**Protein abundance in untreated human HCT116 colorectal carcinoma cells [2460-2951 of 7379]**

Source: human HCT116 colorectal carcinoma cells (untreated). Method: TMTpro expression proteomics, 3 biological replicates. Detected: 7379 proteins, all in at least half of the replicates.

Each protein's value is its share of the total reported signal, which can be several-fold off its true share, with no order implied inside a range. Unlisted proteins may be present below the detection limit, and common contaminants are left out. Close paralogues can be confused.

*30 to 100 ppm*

| symbol | name |
| --- | --- |
| ACSL4 | Long-chain-fatty-acid--CoA ligase 4 |
| ADAM17 | Disintegrin and metalloproteinase domain-containing protein 17 |
| ADO | 2-aminoethanethiol dioxygenase |
| AFF4 | AF4/FMR2 family member 4 |
| AGO2 | Protein argonaute-2 |
| ALDH4A1 | Delta-1-pyrroline-5-carboxylate dehydrogenase, mitochondrial |
| ANP32E | Acidic leucine-rich nuclear phosphoprotein 32 family member E |
| ASMTL | Probable bifunctional dTTP/UTP pyrophosphatase/methyltransferase protein |
| ATG5 | Autophagy protein 5 |
| ATOX1 | Copper transport protein ATOX1 |
| AUP1 | Lipid droplet-regulating VLDL assembly factor AUP1 |
| BCL9L | B-cell CLL/lymphoma 9-like protein |
| C11orf54 | Ester hydrolase C11orf54 |
| CALCOCO2 | Calcium-binding and coiled-coil domain-containing protein 2 |
| CASK | Peripheral plasma membrane protein CASK |
| CCNH | Cyclin-H |
| CD276 | CD276 antigen |
| CDC16 | Cell division cycle protein 16 homolog |
| CKS2 | Cyclin-dependent kinases regulatory subunit 2 |
| CPA4 | Carboxypeptidase A4 |
| DHCR7 | 7-dehydrocholesterol reductase |
| DIDO1 | Death-inducer obliterator 1 |
| DIS3L2 | DIS3-like exonuclease 2 |
| DNAJB4 | DnaJ homolog subfamily B member 4 |
| DNAJB6 | DnaJ homolog subfamily B member 6 |
| EIPR1 | EARP and GARP complex-interacting protein 1 |
| ELMOD2 | ELMO domain-containing protein 2 |
| EPB41 | Protein 4.1 |
| EPN1 | Epsin-1 |
| EPPK1 | Epiplakin |
| ERLIN2 | Erlin-2 |
| ERMP1 | Endoplasmic reticulum metallopeptidase 1 |
| FLAD1 | FAD synthase |
| GFER | FAD-linked sulfhydryl oxidase ALR |
| GNL2 | Nucleolar GTP-binding protein 2 |
| GOLGA5 | Golgin subfamily A member 5 |
| GYS1 | Glycogen [starch] synthase, muscle |
| HOOK1 | Protein Hook homolog 1 |
| INTS9 | Integrator complex subunit 9 |
| ISCU | Iron-sulfur cluster assembly enzyme ISCU |
| JPT2 | Jupiter microtubule associated homolog 2 |
| KIAA1217 | Sickle tail protein homolog |
| KIF2C | Kinesin-like protein KIF2C |
| LEMD3 | Inner nuclear membrane protein Man1 |
| LLGL1 | Lethal(2) giant larvae protein homolog 1 |
| LNPK | Endoplasmic reticulum junction formation protein lunapark |
| MARCHF5 | E3 ubiquitin-protein ligase MARCHF5 |
| MBOAT7 | Membrane-bound acylglycerophosphatidylinositol O-acyltransferase MBOAT7 |
| MCU | Calcium uniporter protein, mitochondrial |
| MICOS13 | MICOS complex subunit MIC13 |
| MPZL1 | Myelin protein zero-like protein 1 |
| MSH2 | DNA mismatch repair protein Msh2 |
| MSI2 | RNA-binding protein Musashi homolog 2 |
| MT-ATP6 | ATP synthase F(0) complex subunit a |
| NAA35 | N-alpha-acetyltransferase 35, NatC auxiliary subunit |
| NFS1 | Cysteine desulfurase |
| NOC3L | Nucleolar complex protein 3 homolog |
| NOL3 | Nucleolar protein 3 |
| NR2C2AP | Nuclear receptor 2C2-associated protein |
| NTMT1 | N-terminal Xaa-Pro-Lys N-methyltransferase 1 |
| NUDT15 | Nucleotide triphosphate diphosphatase NUDT15 |
| OSTF1 | Osteoclast-stimulating factor 1 |
| OXA1L | Mitochondrial inner membrane protein OXA1L |
| PEA15 | Astrocytic phosphoprotein PEA-15 |
| PFDN5 | Prefoldin subunit 5 |
| PLBD2 | Putative phospholipase B-like 2 |
| PLRG1 | Pleiotropic regulator 1 |
| POLR1B | DNA-directed RNA polymerase I subunit RPA2 |
| PON2 | Serum paraoxonase/arylesterase 2 |
| PPFIA1 | Liprin-alpha-1 |
| PPP2R1B | Serine/threonine-protein phosphatase 2A 65 kDa regulatory subunit A beta isoform |
| PRCC | Proline-rich protein PRCC |
| PRCP | Lysosomal Pro-X carboxypeptidase |
| PSMG3 | Proteasome assembly chaperone 3 |
| PTPN12 | Tyrosine-protein phosphatase non-receptor type 12 |
| PTTG1IP | Pituitary tumor-transforming gene 1 protein-interacting protein |
| RAB23 | Ras-related protein Rab-23 |
| RPL7L1 | Ribosomal protein uL30-like |
| RSL24D1 | Probable ribosome biogenesis protein RLP24 |
| SH3PXD2B | SH3 and PX domain-containing protein 2B |
| SLC25A12 | Electrogenic aspartate/glutamate antiporter SLC25A12, mitochondrial |
| SMN1 | Survival motor neuron protein |
| SMPDL3B | Acid sphingomyelinase-like phosphodiesterase 3b |
| SNRPC | U1 small nuclear ribonucleoprotein C |
| SPATS2L | SPATS2-like protein |
| SRP19 | Signal recognition particle 19 kDa protein |
| SRSF5 | Serine/arginine-rich splicing factor 5 |
| STK3 | Serine/threonine-protein kinase 3 |
| SUN1 | SUN domain-containing protein 1 |
| TBRG4 | FAST kinase domain-containing protein 4 |
| TIGAR | Fructose-2,6-bisphosphatase TIGAR |
| TIMM23 | Mitochondrial import inner membrane translocase subunit Tim23 |
| TLE3 | Transducin-like enhancer protein 3 |
| TMEM209 | Transmembrane protein 209 |
| TMEM214 | Transmembrane protein 214 |
| TPP1 | Tripeptidyl-peptidase 1 |
| UNK | RING finger protein unkempt homolog |
| UTP11 | Probable U3 small nucleolar RNA-associated protein 11 |
| UTP4 | U3 small nucleolar RNA-associated protein 4 homolog |
| VCAN | Versican core protein |
| WDR3 | WD repeat-containing protein 3 |
| WDR89 | WD repeat-containing protein 89 |
| WRNIP1 | ATPase WRNIP1 |
| YTHDF3 | YTH domain-containing family protein 3 |
| ZNF330 | Zinc finger protein 330 |

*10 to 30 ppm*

| symbol | protein name |
| --- | --- |
| AAAS | Aladin |
| ABHD14B | Putative protein-lysine deacylase ABHD14B |
| ABLIM1 | Actin-binding LIM protein 1 |
| ACAA2 | 3-ketoacyl-CoA thiolase, mitochondrial |
| ADD1 | Alpha-adducin |
| ADISSP | Adipose-secreted signaling protein |
| ADNP | Activity-dependent neuroprotector homeobox protein |
| ADPRS | ADP-ribosylhydrolase ARH3 |
| AFDN | Afadin |
| AGPAT5 | 1-acyl-sn-glycerol-3-phosphate acyltransferase epsilon |
| AKAP13 | A-kinase anchor protein 13 |
| AKAP8L | A-kinase anchor protein 8-like |
| AKAP9 | A-kinase anchor protein 9 |
| ALDH5A1 | Succinate-semialdehyde dehydrogenase, mitochondrial |
| ALDH6A1 | Methylmalonate-semialdehyde/malonate-semialdehyde dehydrogenase [acylating], mitochondrial |
| AMDHD2 | N-acetylglucosamine-6-phosphate deacetylase |
| ANKRD17 | Ankyrin repeat domain-containing protein 17 |
| ANKRD28 | Serine/threonine-protein phosphatase 6 regulatory ankyrin repeat subunit A |
| ANLN | Anillin |
| AP2A2 | AP-2 complex subunit alpha-2 |
| AQR | RNA helicase aquarius |
| AREG | Amphiregulin |
| ARFGAP1 | ADP-ribosylation factor GTPase-activating protein 1 |
| ARHGEF16 | Rho guanine nucleotide exchange factor 16 |
| ARID1A | AT-rich interactive domain-containing protein 1A |
| ARL6IP5 | PRA1 family protein 3 |
| ARMC1 | Armadillo repeat-containing protein 1 |
| ARMT1 | Damage-control phosphatase ARMT1 |
| ARRB2 | Beta-arrestin-2 |
| ASF1A | Histone chaperone ASF1A |
| ASH2L | Set1/Ash2 histone methyltransferase complex subunit ASH2 |
| ATAD3B | ATPase family AAA domain-containing protein 3B |
| ATP6V1G1 | V-type proton ATPase subunit G 1 |
| BAX | Apoptosis regulator BAX |
| BCAS2 | Pre-mRNA-splicing factor SPF27 |
| BCL2L1 | Bcl-2-like protein 1 |
| BCL2L13 | Bcl-2-like protein 13 |
| BCS1L | Mitochondrial chaperone BCS1 |
| BIRC6 | Dual E2 ubiquitin-conjugating enzyme/E3 ubiquitin-protein ligase BIRC6 |
| BLOC1S2 | Biogenesis of lysosome-related organelles complex 1 subunit 2 |
| BPHL | Serine hydrolase BPHL |
| BROX | BRO1 domain-containing protein BROX |
| BYSL | Bystin |
| C6orf89 | Bombesin receptor-activated protein C6orf89 |
| C8orf33 | UPF0488 protein C8orf33 |
| C8orf82 | UPF0598 protein C8orf82 |
| CAMSAP2 | Calmodulin-regulated spectrin-associated protein 2 |
| CBR4 | 3-oxoacyl-[acyl-carrier-protein] reductase |
| CD58 | Lymphocyte function-associated antigen 3 |
| CDC123 | Translation initiation factor eIF2 assembly protein |
| CDC42EP4 | Cdc42 effector protein 4 |
| CDK9 | Cyclin-dependent kinase 9 |
| CDKN2AIP | CDKN2A-interacting protein |
| CEBPZ | CCAAT/enhancer-binding protein zeta |
| CEP290 | Centrosomal protein of 290 kDa |
| CETN2 | Centrin-2 |
| CHAF1A | Chromatin assembly factor 1 subunit A |
| CHCHD2 | Coiled-coil-helix-coiled-coil-helix domain-containing protein 2 |
| CHEK1 | Serine/threonine-protein kinase Chk1 |
| CHTOP | Chromatin target of PRMT1 protein |
| CLASP1 | CLIP-associating protein 1 |
| CNTRL | Centriolin |
| COL6A1 | Collagen alpha-1(VI) chain |
| COX7A2 | Cytochrome c oxidase subunit 7A2, mitochondrial |
| CPSF1 | Cleavage and polyadenylation specificity factor subunit 1 |
| CPSF3 | Cleavage and polyadenylation specificity factor subunit 3 |
| CPT1A | Carnitine O-palmitoyltransferase 1, liver isoform |
| CRTAP | Cartilage-associated protein |
| CSK | Tyrosine-protein kinase CSK |
| CSPG4 | Chondroitin sulfate proteoglycan 4 |
| CTBS | Di-N-acetylchitobiase |
| CTPS2 | CTP synthase 2 |
| CTR9 | RNA polymerase-associated protein CTR9 homolog |
| CUTA | Protein CutA |
| CUX1 | Homeobox protein cut-like 1 |
| CWC27 | Spliceosome-associated protein CWC27 homolog |
| CYP51A1 | Lanosterol 14-alpha demethylase |
| DCTN6 | Dynactin subunit 6 |
| DDX10 | Probable ATP-dependent RNA helicase DDX10 |
| DDX20 | Probable ATP-dependent RNA helicase DDX20 |
| DDX27 | Probable ATP-dependent RNA helicase DDX27 |
| DDX47 | Probable ATP-dependent RNA helicase DDX47 |
| DDX49 | Probable ATP-dependent RNA helicase DDX49 |
| DHX38 | Pre-mRNA-splicing factor ATP-dependent RNA helicase PRP16 |
| DLGAP4 | Disks large-associated protein 4 |
| DNAJC2 | DnaJ homolog subfamily C member 2 |
| DUSP3 | Dual specificity protein phosphatase 3 |
| DYNC1LI2 | Cytoplasmic dynein 1 light intermediate chain 2 |
| EFNB1 | Ephrin-B1 |
| EGLN1 | Egl nine homolog 1 |
| EHD2 | EH domain-containing protein 2 |
| EIF2AK2 | Interferon-induced, double-stranded RNA-activated protein kinase |
| EIF2B4 | Translation initiation factor eIF2B subunit delta |
| EIF2B5 | Translation initiation factor eIF2B subunit epsilon |
| EIF4E2 | Eukaryotic translation initiation factor 4E type 2 |
| EIF4EBP2 | Eukaryotic translation initiation factor 4E-binding protein 2 |
| ELP3 | Elongator complex protein 3 |
| ELP4 | Elongator complex protein 4 |
| EMC2 | ER membrane protein complex subunit 2 |
| EPS15 | Epidermal growth factor receptor substrate 15 |
| ERBIN | Erbin |
| ERGIC2 | Endoplasmic reticulum-Golgi intermediate compartment protein 2 |
| EXOSC3 | Exosome complex component RRP40 |
| F3 | Tissue factor |
| FAM136A | Protein FAM136A |
| FAM210A | Protein FAM210A |
| FASTKD2 | FAST kinase domain-containing protein 2, mitochondrial |
| FAU | Ubiquitin-like FUBI-ribosomal protein eS30 fusion protein |
| FBXO28 | F-box only protein 28 |
| FHL3 | Four and a half LIM domains protein 3 |
| FOCAD | Focadhesin |
| FTSJ1 | tRNA (cytidine(32)/guanosine(34)-2'-O)-methyltransferase |
| FUCA1 | Tissue alpha-L-fucosidase |
| GAMT | Guanidinoacetate N-methyltransferase |
| GATD1 | Glutamine amidotransferase-like class 1 domain-containing protein 1 |
| GBF1 | Golgi-specific brefeldin A-resistance guanine nucleotide exchange factor 1 |
| GINS3 | DNA replication complex GINS protein PSF3 |
| GLMN | Glomulin |
| GMPPA | Mannose-1-phosphate guanylyltransferase regulatory subunit alpha |
| GNG12 | Guanine nucleotide-binding protein G(I)/G(S)/G(O) subunit gamma-12 |
| GNPNAT1 | Glucosamine 6-phosphate N-acetyltransferase |
| GON7 | EKC/KEOPS complex subunit GON7 |
| GORASP2 | Golgi reassembly-stacking protein 2 |
| GPC1 | Glypican-1 |
| GSK3B | Glycogen synthase kinase-3 beta |
| GTF2E1 | General transcription factor IIE subunit 1 |
| GTF3C1 | General transcription factor 3C polypeptide 1 |
| GTF3C4 | General transcription factor 3C polypeptide 4 |
| H3-3A | Histone H3.3 |
| HABP4 | Intracellular hyaluronan-binding protein 4 |
| HDHD5 | Haloacid dehalogenase-like hydrolase domain-containing 5 |
| HIP1 | Huntingtin-interacting protein 1 |
| HLA-B | HLA class I histocompatibility antigen, B alpha chain |
| HLTF | Helicase-like transcription factor |
| HMGN1 | Non-histone chromosomal protein HMG-14 |
| HNRNPH2 | Heterogeneous nuclear ribonucleoprotein H2 |
| HSPA12A | Heat shock 70 kDa protein 12A |
| HSPB8 | Heat shock protein beta-8 |
| HSPBP1 | Hsp70-binding protein 1 |
| HTRA2 | Serine protease HTRA2, mitochondrial |
| IFT27 | Intraflagellar transport protein 27 homolog |
| IGF2BP3 | Insulin-like growth factor 2 mRNA-binding protein 3 |
| IKBKG | NF-kappa-B essential modulator |
| INTS4 | Integrator complex subunit 4 |
| IPO4 | Importin-4 |
| IRF2BPL | Probable E3 ubiquitin-protein ligase IRF2BPL |
| JUNB | Transcription factor JunB |
| KCTD10 | BTB/POZ domain-containing adapter for CUL3-mediated RhoA degradation protein 3 |
| KIAA1671 | Uncharacterized protein KIAA1671 |
| KIF1B | Kinesin-like protein KIF1B |
| KIF21A | Kinesin-like protein KIF21A |
| KIF2A | Kinesin-like protein KIF2A |
| KIF3B | Kinesin-like protein KIF3B |
| L1CAM | Neural cell adhesion molecule L1 |
| LAMTOR3 | Ragulator complex protein LAMTOR3 |
| LANCL2 | LanC-like protein 2 |
| LLGL2 | LLGL scribble cell polarity complex component 2 |
| LMO7 | LIM domain only protein 7 |
| LRRC57 | Leucine-rich repeat-containing protein 57 |
| LSM14A | Protein LSM14 homolog A |
| LUZP1 | Leucine zipper protein 1 |
| LYRM7 | Complex III assembly factor LYRM7 |
| LZTFL1 | Leucine zipper transcription factor-like protein 1 |
| MAGT1 | Dolichyl-diphosphooligosaccharide--protein glycosyltransferase subunit MAGT1 |
| MAOA | Amine oxidase [flavin-containing] A |
| MAP1LC3B | Microtubule-associated protein 1 light chain 3 beta |
| MDP1 | Magnesium-dependent phosphatase 1 |
| METTL14 | N(6)-adenosine-methyltransferase non-catalytic subunit METTL14 |
| MGA | MAX gene-associated protein |
| MIA2 | Melanoma inhibitory activity protein 2 |
| MICA | MHC class I polypeptide-related sequence A |
| MICB | MHC class I polypeptide-related sequence B |
| MMAB | Corrinoid adenosyltransferase MMAB |
| MMP15 | Matrix metalloproteinase-15 |
| MPRIP | Myosin phosphatase Rho-interacting protein |
| MRM3 | rRNA methyltransferase 3, mitochondrial |
| MRPL1 | Large ribosomal subunit protein uL1m |
| MRPL11 | Large ribosomal subunit protein uL11m |
| MRPL22 | Large ribosomal subunit protein uL22m |
| MRPL37 | Large ribosomal subunit protein mL37 |
| MRPL38 | Large ribosomal subunit protein mL38 |
| MRPL40 | Large ribosomal subunit protein mL40 |
| MRPL44 | Large ribosomal subunit protein mL44 |
| MRPL50 | Large ribosomal subunit protein mL50 |
| MRPL53 | Large ribosomal subunit protein mL53 |
| MRPS18A | Large ribosomal subunit protein mL66 |
| MRPS5 | Small ribosomal subunit protein uS5m |
| MRPS9 | Small ribosomal subunit protein uS9m |
| MSH6 | DNA mismatch repair protein Msh6 |
| MTCH1 | Mitochondrial carrier homolog 1 |
| MTX2 | Metaxin-2 |
| MYO1E | Unconventional myosin-Ie |
| NARS2 | Asparaginyl-tRNA synthetase |
| NCOA5 | Nuclear receptor coactivator 5 |
| NDUFA10 | NADH dehydrogenase [ubiquinone] 1 alpha subcomplex subunit 10, mitochondrial |
| NDUFA12 | NADH dehydrogenase [ubiquinone] 1 alpha subcomplex subunit 12 |
| NDUFA2 | NADH dehydrogenase [ubiquinone] 1 alpha subcomplex subunit 2 |
| NDUFA6 | NADH dehydrogenase [ubiquinone] 1 alpha subcomplex subunit 6 |
| NDUFAF1 | Complex I intermediate-associated protein 30, mitochondrial |
| NDUFAF4 | NADH dehydrogenase [ubiquinone] 1 alpha subcomplex assembly factor 4 |
| NDUFB4 | NADH dehydrogenase [ubiquinone] 1 beta subcomplex subunit 4 |
| NDUFS7 | NADH dehydrogenase [ubiquinone] iron-sulfur protein 7, mitochondrial |
| NDUFS8 | NADH dehydrogenase [ubiquinone] iron-sulfur protein 8, mitochondrial |
| NECAP2 | Adaptin ear-binding coat-associated protein 2 |
| NELFB | Negative elongation factor B |
| NELFCD | Negative elongation factor C/D |
| NFU1 | NFU1 iron-sulfur cluster scaffold homolog, mitochondrial |
| NFYC | Nuclear transcription factor Y subunit gamma |
| NIFK | MKI67 FHA domain-interacting nucleolar phosphoprotein |
| NKRF | NF-kappa-B-repressing factor |
| NLRP2 | NACHT, LRR and PYD domains-containing protein 2 |
| NME3 | Nucleoside diphosphate kinase 3 |
| NOL6 | Nucleolar protein 6 |
| NOP53 | Ribosome biogenesis protein NOP53 |
| NOSIP | Nitric oxide synthase-interacting protein |
| NPC2 | NPC intracellular cholesterol transporter 2 |
| NSA2 | Ribosome biogenesis protein NSA2 homolog |
| NSRP1 | Nuclear speckle splicing regulatory protein 1 |
| NT5C3A | Cytosolic 5'-nucleotidase 3A |
| NT5DC2 | 5'-nucleotidase domain-containing protein 2 |
| NUDT12 | NAD-capped RNA hydrolase NUDT12 |
| NUP35 | Nucleoporin NUP35 |
| NUP88 | Nuclear pore complex protein Nup88 |
| NXF1 | Nuclear RNA export factor 1 |
| OSBPL8 | Oxysterol-binding protein-related protein 8 |
| OSGEP | tRNA N6-adenosine threonylcarbamoyltransferase |
| OTUD6B | Deubiquitinase OTUD6B |
| OXR1 | Oxidation resistance protein 1 |
| P3H1 | Prolyl 3-hydroxylase 1 |
| PAF1 | RNA polymerase II-associated factor 1 homolog |
| PAK1 | Serine/threonine-protein kinase PAK 1 |
| PALM | Paralemmin-1 |
| PARN | Poly(A)-specific ribonuclease PARN |
| PARVA | Alpha-parvin |
| PDCD4 | Programmed cell death protein 4 |
| PELO | Protein pelota homolog |
| PGAM5 | Serine/threonine-protein phosphatase PGAM5, mitochondrial |
| PHF23 | PHD finger protein 23 |
| PHLDB2 | Pleckstrin homology-like domain family B member 2 |
| PICALM | Phosphatidylinositol-binding clathrin assembly protein |
| PIGS | GPI-anchor transamidase component PIGS |
| PIP4K2A | Phosphatidylinositol 5-phosphate 4-kinase type-2 alpha |
| PKP2 | Plakophilin-2 |
| PLAUR | Urokinase plasminogen activator surface receptor |
| PLPP2 | Phospholipid phosphatase 2 |
| PLXNA1 | Plexin-A1 |
| POLR1G | DNA-directed RNA polymerase I subunit RPA34 |
| POLR2I | DNA-directed RNA polymerase II subunit RPB9 |
| POLR2K | DNA-directed RNA polymerases I, II, and III subunit RPABC4 |
| POLR3C | DNA-directed RNA polymerase III subunit RPC3 |
| POLRMT | DNA-directed RNA polymerase, mitochondrial |
| POSTN | Periostin |
| PPIP5K2 | Inositol hexakisphosphate and diphosphoinositol-pentakisphosphate kinase 2 |
| PPP1CC | Serine/threonine-protein phosphatase PP1-gamma catalytic subunit |
| PPP1R13L | RelA-associated inhibitor |
| PPP2R5D | Serine/threonine-protein phosphatase 2A 56 kDa regulatory subunit delta isoform |
| PPP4C | Serine/threonine-protein phosphatase 4 catalytic subunit |
| PPP6R1 | Serine/threonine-protein phosphatase 6 regulatory subunit 1 |
| PPP6R2 | Serine/threonine-protein phosphatase 6 regulatory subunit 2 |
| PRNP | Major prion protein |
| PRRC2B | Protein PRRC2B |
| PRSS8 | Prostasin |
| PSMG4 | Proteasome assembly chaperone 4 |
| PSPC1 | Paraspeckle component 1 |
| PTPN23 | Tyrosine-protein phosphatase non-receptor type 23 |
| PTPRF | Receptor-type tyrosine-protein phosphatase F |
| PYCR3 | Pyrroline-5-carboxylate reductase 3 |
| RAB25 | Ras-related protein Rab-25 |
| RAB2B | Ras-related protein Rab-2B |
| RAB31 | Ras-related protein Rab-31 |
| RAB3A | Ras-related protein Rab-3A |
| RAB3GAP2 | Rab3 GTPase-activating protein non-catalytic subunit |
| RAB9A | Ras-related protein Rab-9A |
| RABGGTB | Geranylgeranyl transferase type-2 subunit beta |
| RAD21 | Double-strand-break repair protein rad21 homolog |
| RBBP9 | Serine hydrolase RBBP9 |
| RDH14 | Retinol dehydrogenase 14 |
| RETSAT | All-trans-retinol 13,14-reductase |
| RIF1 | Telomere-associated protein RIF1 |
| RMDN3 | Regulator of microtubule dynamics protein 3 |
| RNF141 | RING finger protein 141 |
| RNF181 | E3 ubiquitin-protein ligase RNF181 |
| RNF20 | E3 ubiquitin-protein ligase BRE1A |
| RNPS1 | RNA-binding protein with serine-rich domain 1 |
| RP2 | Protein XRP2 |
| RPL36A | Large ribosomal subunit protein eL42 |
| RPS6KA1 | Ribosomal protein S6 kinase alpha-1 |
| RRP1 | Ribosomal RNA processing protein 1 homolog A |
| RTKN | Rhotekin |
| S100A14 | Protein S100-A14 |
| S100A16 | Protein S100-A16 |
| S100A9 | Protein S100-A9 |
| SCAMP2 | Secretory carrier-associated membrane protein 2 |
| SDCBP | Syntenin-1 |
| SEC23A | Protein transport protein Sec23A |
| SEC24A | Protein transport protein Sec24A |
| SELENOF | Selenoprotein F |
| SF3B5 | Splicing factor 3B subunit 5 |
| SF3B6 | Splicing factor 3B subunit 6 |
| SGPP1 | Sphingosine-1-phosphate phosphatase 1 |
| SHPK | Sedoheptulokinase |
| SHROOM4 | Protein Shroom4 |
| SLC25A13 | Electrogenic aspartate/glutamate antiporter SLC25A13, mitochondrial |
| SLC35B1 | Solute carrier family 35 member B1 |
| SLC44A1 | Choline transporter-like protein 1 |
| SMARCA4 | SWI/SNF-related matrix-associated actin-dependent regulator of chromatin subfamily A member 4 |
| SNF8 | Vacuolar-sorting protein SNF8 |
| SNRNP27 | U4/U6.U5 small nuclear ribonucleoprotein 27 kDa protein |
| SORBS3 | Vinexin |
| SORT1 | Sortilin |
| SOX9 | Transcription factor SOX-9 |
| SPECC1L | Cytospin-A |
| SPIN1 | Spindlin-1 |
| STAT1 | Signal transducer and activator of transcription 1-alpha/beta |
| STAT3 | Signal transducer and activator of transcription 3 |
| STOM | Stomatin |
| STUB1 | E3 ubiquitin-protein ligase CHIP |
| STXBP2 | Syntaxin-binding protein 2 |
| SUOX | Sulfite oxidase, mitochondrial |
| SURF1 | Surfeit locus protein 1 |
| SURF6 | Surfeit locus protein 6 |
| SYMPK | Symplekin |
| SYNJ2BP | Synaptojanin-2-binding protein |
| SYNRG | Synergin gamma |
| SYT1 | Synaptotagmin-1 |
| TARDBP | TAR DNA-binding protein 43 |
| TBC1D4 | TBC1 domain family member 4 |
| TBC1D9B | TBC1 domain family member 9B |
| TCF25 | Ribosome quality control complex subunit TCF25 |
| TERF2IP | Telomeric repeat-binding factor 2-interacting protein 1 |
| TIMM9 | Mitochondrial import inner membrane translocase subunit Tim9 |
| TIMMDC1 | Complex I assembly factor TIMMDC1, mitochondrial |
| TJP2 | Tight junction protein 2 |
| TMBIM1 | Protein lifeguard 3 |
| TMED1 | Transmembrane emp24 domain-containing protein 1 |
| TMEM132A | Transmembrane protein 132A |
| TMEM181 | Transmembrane protein 181 |
| TMEM70 | Transmembrane protein 70, mitochondrial |
| TMUB1 | Transmembrane and ubiquitin-like domain-containing protein 1 |
| TNFRSF10B | Tumor necrosis factor receptor superfamily member 10B |
| TNFRSF10D | Tumor necrosis factor receptor superfamily member 10D |
| TNIK | TRAF2 and NCK-interacting protein kinase |
| TNRC6B | Trinucleotide repeat-containing gene 6B protein |
| TPBG | Trophoblast glycoprotein |
| TPD52L1 | Tumor protein D53 |
| TPPP | Tubulin polymerization-promoting protein |
| TRA2A | Transformer-2 protein homolog alpha |
| TRAPPC2L | Trafficking protein particle complex subunit 2-like protein |
| TRIM16 | Tripartite motif-containing protein 16 |
| TRMT61A | tRNA (adenine(58)-N(1))-methyltransferase catalytic subunit TRMT61A |
| TRNT1 | CCA tRNA nucleotidyltransferase 1, mitochondrial |
| TRUB1 | Pseudouridylate synthase TRUB1 |
| TSTD1 | Thiosulfate:glutathione sulfurtransferase |
| TTC4 | Tetratricopeptide repeat protein 4 |
| UBE2B | Ubiquitin-conjugating enzyme E2 B |
| UBE2E3 | Ubiquitin-conjugating enzyme E2 E3 |
| UBE2R2 | Ubiquitin-conjugating enzyme E2 R2 |
| UBE4B | Ubiquitin conjugation factor E4 B |
| UBLCP1 | Ubiquitin-like domain-containing CTD phosphatase 1 |
| UBQLN2 | Ubiquilin-2 |
| UFL1 | E3 UFM1-protein ligase 1 |
| UNC119B | Protein unc-119 homolog B |
| UPF2 | Regulator of nonsense transcripts 2 |
| UQCC2 | Ubiquinol-cytochrome c reductase complex assembly factor 2 |
| UQCR10 | Cytochrome b-c1 complex subunit 9 |
| UTP15 | U3 small nucleolar RNA-associated protein 15 homolog |
| UTP18 | U3 small nucleolar RNA-associated protein 18 homolog |
| UTP20 | Small subunit processome component 20 homolog |
| VAMP3 | Vesicle-associated membrane protein 3 |
| VPS13C | Intermembrane lipid transfer protein VPS13C |
| VPS25 | Vacuolar protein-sorting-associated protein 25 |
| VWA8 | von Willebrand factor A domain-containing protein 8 |
| WAPL | Wings apart-like protein homolog |
| WDFY1 | WD repeat and FYVE domain-containing protein 1 |
| WDHD1 | WD repeat and HMG-box DNA-binding protein 1 |
| WDR46 | WD repeat-containing protein 46 |
| WFS1 | Wolframin |
| WRAP53 | Telomerase Cajal body protein 1 |
| XPO4 | Exportin-4 |
| YARS2 | Tyrosine--tRNA ligase, mitochondrial |
| ZC2HC1A | Zinc finger C2HC domain-containing protein 1A |
| ZC3H14 | Zinc finger CCCH domain-containing protein 14 |
| ZDHHC20 | Palmitoyltransferase ZDHHC20 |
| ZFAND1 | AN1-type zinc finger protein 1 |
| ZFAND3 | AN1-type zinc finger protein 3 |
| ZFYVE16 | Zinc finger FYVE domain-containing protein 16 |
| ZW10 | Centromere/kinetochore protein zw10 homolog |